# Transcriptional regulator, SorC family (cggR), Clostridioides difficile

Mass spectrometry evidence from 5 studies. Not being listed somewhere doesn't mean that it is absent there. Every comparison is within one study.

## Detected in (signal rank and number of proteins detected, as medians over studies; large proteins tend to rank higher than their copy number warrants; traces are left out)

- cultured cells [#390 of 1600 (3 studies, 380 to 620)]
- cultured cells (Clostridioides difficile with Agathobacter rectalis) [#480 of 1700 (1 study)]
- spores [#680 of 1100 (1 study)]

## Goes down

- spores of Clostridioides difficile 630 vs vegetative cells of Clostridioides difficile 630 grown in culture; spores vs vegetative cells: 4× (n=3)